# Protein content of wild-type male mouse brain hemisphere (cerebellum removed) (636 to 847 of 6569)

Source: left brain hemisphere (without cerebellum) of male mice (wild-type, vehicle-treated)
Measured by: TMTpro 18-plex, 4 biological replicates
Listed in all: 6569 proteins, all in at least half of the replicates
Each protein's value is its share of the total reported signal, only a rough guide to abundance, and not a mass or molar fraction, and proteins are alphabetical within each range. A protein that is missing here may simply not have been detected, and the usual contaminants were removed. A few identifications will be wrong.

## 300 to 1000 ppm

| symbol | description |
| --- | --- |
| Abr | Active breakpoint cluster region-related protein |
| Acaa2 | 3-ketoacyl-CoA thiolase, mitochondrial |
| Acadl | Long-chain specific acyl-CoA dehydrogenase, mitochondrial |
| Acadvl | Very long-chain specific acyl-CoA dehydrogenase, mitochondrial |
| Acsbg1 | Long-chain-fatty-acid--CoA ligase ACSBG1 |
| Acsl1 | Long-chain-fatty-acid--CoA ligase 1 |
| Adgrl3 | Adhesion G protein-coupled receptor L3 |
| Adss2 | Adenylosuccinate synthetase isozyme 2 |
| Ank1 | Ankyrin-1 |
| Anks1b | Ankyrin repeat and sterile alpha motif domain-containing protein 1B |
| Ap1b1 | AP-1 complex subunit beta-1 |
| Ap1g1 | AP-1 complex subunit gamma-1 |
| Arfgap1 | ADP-ribosylation factor GTPase-activating protein 1 |
| Arhgap1 | Rho GTPase-activating protein 1 |
| Arhgap32 | Rho GTPase-activating protein 32 |
| Arhgap35 | Rho GTPase-activating protein 35 |
| Arpc4 | Actin-related protein 2/3 complex subunit 4 |
| Arpc5 | Actin-related protein 2/3 complex subunit 5 |
| Asap1 | Arf-GAP with SH3 domain, ANK repeat and PH domain-containing protein 1 |
| Ass1 | Argininosuccinate synthase |
| Atic | Bifunctional purine biosynthesis protein ATIC |
| Atp5if1 | ATPase inhibitor, mitochondrial |
| Atp6v0d1 | V-type proton ATPase subunit d 1 |
| Atp6v1d | V-type proton ATPase subunit D |
| Bpnt1 | 3'(2'),5'-bisphosphate nucleotidase 1 |
| Cacna2d2 | Voltage-dependent calcium channel subunit alpha-2/delta-2 |
| Cacna2d3 | Voltage-dependent calcium channel subunit alpha-2/delta-3 |
| Camk2g | calcium/calmodulin-dependent protein kinase |
| Camk4 | Calcium/calmodulin-dependent protein kinase type IV |
| Capza2 | F-actin-capping protein subunit alpha-2 |
| Cdc37 | Hsp90 co-chaperone Cdc37 |
| Cdc42 | Cell division control protein 42 homolog |
| Cdv3 | Protein CDV3 |
| Chchd3 | MICOS complex subunit Mic19 |
| Chmp4b | Charged multivesicular body protein 4b |
| Ckmt1 | Creatine kinase U-type, mitochondrial |
| Clic4 | Chloride intracellular channel protein 4 |
| Clu | Clusterin |
| Cmas | N-acylneuraminate cytidylyltransferase |
| Cndp2 | Cytosolic non-specific dipeptidase |
| Cntnap2 | Contactin-associated protein-like 2 |
| Copa | Coatomer subunit alpha |
| Copb2 | Coatomer subunit beta' |
| Cops2 | COP9 signalosome complex subunit 2 |
| Coro1c | Coronin-1C |
| Coro2b | Coronin-2B |
| Cpe | Carboxypeptidase E |
| Crk | Adapter molecule crk |
| Cse1l | Exportin-2 |
| Ctbp1 | C-terminal-binding protein 1 |
| Ctsd | Cathepsin D |
| Cul5 | Cullin-5 |
| Cyb5r3 | NADH-cytochrome b5 reductase 3 |
| Ddx6 | Probable ATP-dependent RNA helicase DDX6 |
| Dip2b | Disco-interacting protein 2 homolog B |
| Dnaja2 | DnaJ homolog subfamily A member 2 |
| Dnajc6 | Auxilin |
| Dpp3 | Dipeptidyl peptidase 3 |
| Echs1 | Enoyl-CoA hydratase, mitochondrial |
| Eef1b | Elongation factor 1-beta |
| Eef1d | Elongation factor 1-delta |
| Eif3l | Eukaryotic translation initiation factor 3 subunit L |
| Eif4g2 | Eukaryotic translation initiation factor 4 gamma 2 |
| Eif5a | Eukaryotic translation initiation factor 5A-1 |
| Elavl1 | ELAV-like protein 1 |
| Elavl4 | ELAV-like protein 4 |
| Emc1 | ER membrane protein complex subunit 1 |
| Ermn | Ermin |
| Erp29 | Endoplasmic reticulum resident protein 29 |
| Etfa | Electron transfer flavoprotein subunit alpha, mitochondrial |
| Exoc2 | Exocyst complex component 2 |
| Exoc8 | Exocyst complex component 8 |
| Ezr | Ezrin |
| Fkbp4 | Peptidyl-prolyl cis-trans isomerase FKBP4 |
| Flot2 | Flotillin-2 |
| Fth1 | Ferritin heavy chain |
| G3bp2 | Ras GTPase-activating protein-binding protein 2 |
| Gad1 | Glutamate decarboxylase 1 |
| Gdap1 | Ganglioside-induced differentiation-associated protein 1 |
| Git1 | ARF GTPase-activating protein GIT1 |
| Gk | Glycerol kinase |
| Glod4 | Glyoxalase domain-containing protein 4 |
| Gls | Glutaminase kidney isoform, mitochondrial |
| Gna13 | Guanine nucleotide-binding protein subunit alpha-13 |
| Gpd1 | Glycerol-3-phosphate dehydrogenase [NAD(+)], cytoplasmic |
| Gria1 | Glutamate receptor |
| Grm3 | Metabotropic glutamate receptor 3 |
| Grm5 | Metabotropic glutamate receptor 5 |
| Gsta4 | Glutathione S-transferase A4 |
| Hadhb | Trifunctional enzyme subunit beta, mitochondrial |
| Hgs | Hepatocyte growth factor-regulated tyrosine kinase substrate |
| Hnrnpd | Heterogeneous nuclear ribonucleoprotein D0 |
| Hnrnph1 | Heterogeneous nuclear ribonucleoprotein H |
| Hp1bp3 | Heterochromatin protein 1-binding protein 3 |
| Hprt1 | Hypoxanthine-guanine phosphoribosyltransferase |
| Hspa1a/Hspa1b | Heat shock 70 kDa protein 1A |
| Iars1 | Isoleucine--tRNA ligase, cytoplasmic |
| Ide | Insulin-degrading enzyme |
| Ilf3 | Interleukin enhancer-binding factor 3 |
| Iqsec1 | IQ motif and SEC7 domain-containing protein 1 |
| Ivd | Isovaleryl-CoA dehydrogenase, mitochondrial |
| Khsrp | Far upstream element-binding protein 2 |
| Klc1 | Kinesin light chain |
| Lactb | Serine beta-lactamase-like protein LACTB, mitochondrial |
| Lars1 | Leucine--tRNA ligase, cytoplasmic |
| Mag | Myelin-associated glycoprotein |
| Mapk8ip3 | C-Jun-amino-terminal kinase-interacting protein 3 |
| Mapre3 | Microtubule-associated protein RP/EB family member 3 |
| Mark2 | Serine/threonine-protein kinase MARK2 |
| Mars1 | Methionine--tRNA ligase, cytoplasmic |
| Mbp | Myelin basic protein |
| Me1 | NADP-dependent malic enzyme |
| Mical3 | [F-actin]-monooxygenase MICAL3 |
| Mpp2 | MAGUK p55 subfamily member 2 |
| Msn | Moesin |
| Mtch2 | Mitochondrial carrier homolog 2 |
| Mthfd1l | Monofunctional C1-tetrahydrofolate synthase, mitochondrial |
| Napb | Beta-soluble NSF attachment protein |
| Ndufv3 | NADH:ubiquinone oxidoreductase core subunit V3 |
| Necap1 | Adaptin ear-binding coat-associated protein 1 |
| Nherf1 | Na(+)/H(+) exchange regulatory cofactor NHE-RF1 |
| Nipsnap2 | Protein NipSnap homolog 2 |
| Nos1 | Nitric oxide synthase 1 |
| Nrgn | Neurogranin |
| Nt5dc3 | 5'-nucleotidase domain-containing protein 3 |
| Numa1 | Nuclear mitotic apparatus protein 1 |
| Omg | Oligodendrocyte-myelin glycoprotein |
| Opcml | Opioid binding protein/cell adhesion molecule-like |
| Park7 | Parkinson disease protein 7 homolog |
| Pcbp1 | Poly(rC)-binding protein 1 |
| Pdia6 | Protein disulfide-isomerase A6 |
| Pdxp | Chronophin |
| Pfn1 | Profilin-1 |
| Pgd | 6-phosphogluconate dehydrogenase, decarboxylating |
| Plcl1 | Inactive phospholipase C-like protein 1 |
| Plxna1 | Plexin-A1 |
| Por | NADPH--cytochrome P450 reductase |
| Ppme1 | Protein phosphatase methylesterase 1 |
| Ppp2cb | Serine/threonine-protein phosphatase 2A catalytic subunit beta isoform |
| Prepl | Prolyl endopeptidase-like |
| Prkacb | cAMP-dependent protein kinase catalytic subunit beta |
| Prkar2b | cAMP-dependent protein kinase type II-beta regulatory subunit |
| Prkca | Protein kinase C |
| Prrc2c | Protein PRRC2C |
| Psmc2 | 26S proteasome regulatory subunit 7 |
| Qdpr | Dihydropteridine reductase |
| Rab10 | Ras-related protein Rab-10 |
| Rab3gap2 | Rab3 GTPase-activating protein non-catalytic subunit |
| Rabep1 | Rab GTPase-binding effector protein 1 |
| Rack1 | Small ribosomal subunit protein RACK1 |
| Rapgef2 | Rap guanine nucleotide exchange factor 2 |
| Rars1 | Arginine--tRNA ligase, cytoplasmic |
| Rasal1 | RasGAP-activating-like protein 1 |
| Rcn2 | Reticulocalbin-2 |
| Rida | 2-iminobutanoate/2-iminopropanoate deaminase |
| Rnpep | Aminopeptidase B |
| Rpl10a | Large ribosomal subunit protein uL1 |
| Rpl15 | Large ribosomal subunit protein eL15 |
| Rpl17 | Large ribosomal subunit protein uL22 |
| Rpl3 | Large ribosomal subunit protein uL3 |
| Rpl35a | Large ribosomal subunit protein eL33 |
| Rps27a | Ubiquitin-ribosomal protein eS31 fusion protein |
| Rps4x | Small ribosomal subunit protein eS4 |
| Rps9 | Small ribosomal subunit protein uS4 |
| Rpsa | Small ribosomal subunit protein uS2 |
| Rtcb | RNA-splicing ligase RtcB homolog |
| Sacm1l | Phosphatidylinositol-3-phosphatase SAC1 |
| Safb | Scaffold attachment factor B1 |
| Scai | Protein SCAI |
| Scg2 | Secretogranin-2 |
| Scn2a | Sodium channel protein type 2 subunit alpha |
| Sec31a | Protein transport protein Sec31A |
| Serbp1 | SERPINE1 mRNA-binding protein 1 |
| Sfxn5 | Sideroflexin-5 |
| Sipa1l1 | Signal-induced proliferation-associated 1-like protein 1 |
| Sirpa | Tyrosine-protein phosphatase non-receptor type substrate 1 |
| Sirt2 | NAD-dependent protein deacetylase sirtuin-2 |
| Skp1 | S-phase kinase-associated protein 1 |
| Slc1a3 | Excitatory amino acid transporter 1 |
| Slc25a22 | Mitochondrial glutamate carrier 1 |
| Slc4a10 | Sodium-driven chloride bicarbonate exchanger |
| Slc6a11 | Sodium- and chloride-dependent GABA transporter 3 |
| Snap47 | Synaptosomal-associated protein 47 |
| Snx1 | Sorting nexin-1 |
| Sorbs1 | Sorbin and SH3 domain-containing protein 1 |
| Ssb | Lupus La protein homolog |
| St13 | Hsc70-interacting protein |
| Suclg2 | Succinate--CoA ligase [GDP-forming] subunit beta, mitochondrial |
| Syncrip | Heterogeneous nuclear ribonucleoprotein Q |
| Syt7 | Synaptotagmin-7 |
| Tagln3 | Transgelin-3 |
| Tars1 | Threonine--tRNA ligase 1, cytoplasmic |
| Tmod2 | Tropomodulin-2 |
| Tom1l2 | TOM1-like protein 2 |
| Top2b | DNA topoisomerase 2-beta |
| Trim2 | Tripartite motif-containing protein 2 |
| Ttc7b | Tetratricopeptide repeat protein 7B |
| Tubb3 | Tubulin beta-3 chain |
| Ube2o | (E3-independent) E2 ubiquitin-conjugating enzyme UBE2O |
| Uggt1 | UDP-glucose:glycoprotein glucosyltransferase 1 |
| Unc13a | Protein unc-13 homolog A |
| Uqcrb | Cytochrome b-c1 complex subunit 7 |
| Usp14 | Ubiquitin carboxyl-terminal hydrolase 14 |
| Usp7 | Ubiquitin carboxyl-terminal hydrolase 7 |
| Vat1 | Synaptic vesicle membrane protein VAT-1 homolog |
| Vcan | Versican core protein |
| Vps13a | Intermembrane lipid transfer protein VPS13A |
| Vps26b | Vacuolar protein sorting-associated protein 26B |
| Vwa8 | von Willebrand factor A domain-containing protein 8 |
| Wars1 | Tryptophan--tRNA ligase, cytoplasmic |
| Ywhae | 14-3-3 protein epsilon |
| Ywhaz | 14-3-3 protein zeta/delta |